Title: Sus scrofa CD5L, CD5 molecule like

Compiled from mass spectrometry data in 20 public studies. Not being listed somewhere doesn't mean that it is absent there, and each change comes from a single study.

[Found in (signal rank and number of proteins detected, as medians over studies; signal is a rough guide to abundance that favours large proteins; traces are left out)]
* blood plasma; no. 25 of 1000 (1 study)
* blood serum; no. 60 of 320 (1 study)
* glomerulus; no. 200 of 1400 (1 study)
* lung; no. 620 of 6100 (1 study)
* cerebrospinal fluid; no. 220 of 740 (1 study)
* lung; no. 700 of 4600 (1 study)
* lung upper lobe; no. 830 of 2900 (1 study)
* liver; no. 1100 of 3700 (2 studies, 890 to 1200)
* endometrium; no. 1300 of 5100 (1 study)
* lung lower lobe; no. 1200 of 3200 (1 study)
* fermented sausage (Sus scrofa with Lactococcus lactis); no. 1000 of 1900 (1 study)
* cecum; no. 1400 of 3500 (1 study)
* left ventricle; no. 3000 of 5000 (1 study)
* pancreas; no. 3500 of 6500 (2 studies, 3300 to 3700)
* right ventricle; no. 3100 of 5000 (1 study)
* right atrium; no. 3500 of 5200 (1 study)

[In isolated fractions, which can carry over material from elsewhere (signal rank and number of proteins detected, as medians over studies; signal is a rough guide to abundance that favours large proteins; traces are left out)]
* blood plasma, depleted of abundant proteins; no. 82 of 1100 (1 study)
* milk, extracellular vesicles; no. 78 of 280 (1 study)
* blood serum, depleted of abundant proteins; no. 97 of 390 (1 study)

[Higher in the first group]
* skeletal muscle (tibialis cranialis) of 3.5-month-old pigs; Duchenne muscular dystrophy model (DMD exon 52 deletion) vs wild type: 3.3-fold (n=3)

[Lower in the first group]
* albumin-depleted blood plasma of male Göttingen minipigs; 10 days after 2.1 Gy total body irradiation vs before irradiation: 1.9-fold (n=16)